**5566028 – Uncharacterized protein in Aedes aegypti**

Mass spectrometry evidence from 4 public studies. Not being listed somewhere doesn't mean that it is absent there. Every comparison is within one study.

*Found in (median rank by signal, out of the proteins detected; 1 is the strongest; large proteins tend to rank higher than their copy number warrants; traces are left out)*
- Aag-2 cells | #530 of 1400 (1 study)
- Aag-2 cells (Aedes aegypti with Chikungunya virus) | #500 of 1300 (1 study)
- testis (Aedes aegypti with Wolbachia pipientis) | #780 of 2400 (1 study)
- larva | #540 of 860 (1 study)
- embryo (Aedes aegypti with Wolbachia pipientis) | #710 of 1000 (1 study)
- midgut | #1500 of 2900 (1 study)